Polar metabolites in spleen of wild-type mice, negative-ion LC-MS

Spleens were taken from wild-type mice that served as controls in a study of two hemoglobin disorder models. The animals were exsanguinated by cardiac puncture before the spleens were removed and snap frozen. Small polar metabolites were extracted with cold methanol, acetonitrile and water and measured by reversed-phase LC-MS in negative ion mode, which favours acids, phosphorylated sugars, nucleotides and free fatty acids.

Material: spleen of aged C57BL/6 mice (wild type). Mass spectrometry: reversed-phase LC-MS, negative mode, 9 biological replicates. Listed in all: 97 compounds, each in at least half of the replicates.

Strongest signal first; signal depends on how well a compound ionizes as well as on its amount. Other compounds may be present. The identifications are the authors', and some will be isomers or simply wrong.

| rank | molecule | seen in |
| --- | --- | --- |
| 1 | Taurine | 9/9 |
| 2 | Lactic acid | 9/9 |
| 3 | Ascorbic acid | 9/9 |
| 4 | Phosphate | 9/9 |
| 5 | Palmitic acid | 9/9 |
| 6 | Phosphoethanolamine | 9/9 |
| 7 | Arachidonic acid | 9/9 |
| 8 | Xanthine | 9/9 |
| 9 | FA 18:1 | 9/9 |
| 10 | Malic acid | 9/9 |
| 11 | Stearic acid | 9/9 |
| 12 | Linoleic acid | 9/9 |
| 13 | Uric acid | 9/9 |
| 14 | FA 16:1 | 9/9 |
| 15 | Citric acid | 9/9 |
| 16 | Pyrophosphate | 9/9 |
| 17 | Quinolinic acid | 9/9 |
| 18 | Myristic acid | 9/9 |
| 19 | Dehydroascorbic acid | 9/9 |
| 20 | Ribose 1-phosphate | 9/9 |
| 21 | Glucose 6-phosphate | 9/9 |
| 22 | Glucose | 9/9 |
| 23 | GMP | 9/9 |
| 24 | Glycerol 3-phosphate | 9/9 |
| 25 | Docosahexaenoic acid | 9/9 |
| 26 | Succinic acid | 9/9 |
| 27 | Cytidine | 9/9 |
| 28 | Uracil | 9/9 |
| 29 | Decanoic acid | 9/9 |
| 30 | Nonanoic acid | 9/9 |
| 31 | IMP | 9/9 |
| 32 | UMP | 9/9 |
| 33 | Fumaric acid | 9/9 |
| 34 | ADP | 9/9 |
| 35 | Pantothenic acid | 9/9 |
| 36 | Pyruvic acid | 9/9 |
| 37 | Glutathione disulfide | 9/9 |
| 38 | ADP-ribose | 9/9 |
| 39 | Lauric acid | 9/9 |
| 40 | Dihomo-gamma-linolenic acid | 9/9 |
| 41 | Caproic acid | 9/9 |
| 42 | Docosapentaenoic acid | 9/9 |
| 43 | Octanoic acid | 9/9 |
| 44 | UDP-glucose | 9/9 |
| 45 | FA 14:1 | 9/9 |
| 46 | N-Glycolylneuraminic acid | 9/9 |
| 47 | 5,6-Dihydrothymine | 9/9 |
| 48 | alpha-Linolenic acid | 9/9 |
| 49 | Glyceraldehyde 3-phosphate or Dihydroxyacetone phosphate | 9/9 |
| 50 | 2-Oxoglutaric acid | 9/9 |
| 51 | Sedoheptulose 1-phosphate | 9/9 |
| 52 | Thymidine | 9/9 |
| 53 | trans-4-Hydroxyproline | 9/9 |
| 54 | Mannitol | 9/9 |
| 55 | Heptanoic acid | 9/9 |
| 56 | CMP | 9/9 |
| 57 | N-Acetylneuraminic acid | 9/9 |
| 58 | 5-Hydroxyindoleacetic acid | 9/9 |
| 59 | EPA | 9/9 |
| 60 | Allantoin | 9/9 |
| 61 | Glucosamine 1-phosphate | 9/9 |
| 62 | 2-Hydroxyglutaric acid or Citramalic acid | 9/9 |
| 63 | UDP | 9/9 |
| 64 | 2-Phosphoglyceric acid or 3-Phosphoglyceric acid | 9/9 |
| 65 | 5,6-Dihydrouracil | 9/9 |
| 66 | CMP-N-acetylneuraminic acid | 9/9 |
| 67 | Butyric acid | 9/9 |
| 68 | Fructose 1,6-bisphosphate or Inositol 1,4-bisphosphate | 9/9 |
| 69 | Cysteinesulfinic acid | 9/9 |
| 70 | Arabitol | 9/9 |
| 71 | ATP | 9/9 |
| 72 | cAMP | 9/9 |
| 73 | 3-Phosphonooxypyruvic acid | 9/9 |
| 74 | Valeric acid | 9/9 |
| 75 | Dodecanedioic acid | 9/9 |
| 76 | GDP | 9/9 |
| 77 | gamma-Glutamyltaurine | 9/9 |
| 78 | 4-Pyridoxic acid | 9/9 |
| 79 | Argininosuccinic acid | 9/9 |
| 80 | Cystathionine | 9/9 |
| 81 | Ribose | 9/9 |
| 82 | 3D-(3,5/4)-Trihydroxycyclohexane-1,2-dione or 2-Aminomuconic acid | 9/9 |
| 83 | dTMP | 9/9 |
| 84 | S1P | 9/9 |
| 85 | Erythrose 4-phosphate | 9/9 |
| 86 | Cystine | 9/9 |
| 87 | Cysteic acid | 9/9 |
| 88 | 4-Acetamidobutanoic acid | 9/9 |
| 89 | Maltose | 9/9 |
| 90 | 2-Oxoglutaramic acid | 9/9 |
| 91 | 3-Sulfocatechol | 8/9 |
| 92 | Sphinganine 1-phosphate | 9/9 |
| 93 | 1,3-Bisphosphoglyceric acid | 9/9 |
| 94 | 6-Phosphogluconolactone | 9/9 |
| 95 | Phosphoenolpyruvic acid | 9/9 |
| 96 | PRPP | 9/9 |
| 97 | UTP | 8/9 |

Taurine, lactate and ascorbate lead the list, as is typical of a metabolically active lymphoid tissue. Free fatty acids such as palmitic, arachidonic, oleic-type and linoleic acids are prominent among the acids detected in this ion mode.